Arabidopsis thaliana C2 domain-containing protein At1g53590 (NTMC2T6.1)

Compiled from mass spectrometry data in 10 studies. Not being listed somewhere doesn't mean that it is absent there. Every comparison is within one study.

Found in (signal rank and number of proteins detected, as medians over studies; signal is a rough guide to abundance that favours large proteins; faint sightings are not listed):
• seed — #2400 of 7800 (1 study)
• seedling — #2800 of 5400 (2 studies, 2600 to 3000)
• root — #4100 of 7100 (2 studies, 3300 to 4800)
• whole plant — #6300 of 10000 (1 study)

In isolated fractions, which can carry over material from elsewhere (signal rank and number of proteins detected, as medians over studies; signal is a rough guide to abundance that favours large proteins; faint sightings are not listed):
• seed, monosomes — #1600 of 6300 (1 study)

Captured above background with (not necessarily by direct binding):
• PNET1-TurboID pull-down vs wild type, in streptavidin pull-downs of biotinylated proteins from 4-day-old Arabidopsis thaliana seedlings: quantified only in PNET1-TurboID (n=2)
• TurboID-YFP-LTI6b pull-down vs no-bait background control, in Col-0, in streptavidin pull-downs from 5-day-old Arabidopsis thaliana whole seedlings: quantified only in Col-0 LTI6b bait (n=3)
• TurboID-YFP-LTI6b pull-down vs untagged Col-0 background, in streptavidin pull-downs from biotin-treated Col-0 seedlings expressing TurboID-YFP-LTI6b vs streptavidin pull-downs from biotin-treated Col-0 seedlings without TurboID construct: quantified only in LTI6b in Col-0 (n=3)

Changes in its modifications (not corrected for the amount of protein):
• S539 and/or S548 phosphorylation (Q93XX4): phosphate vs phosphate-starved, in Arabidopsis thaliana suspension cell cultures: 3.2x higher (n=4)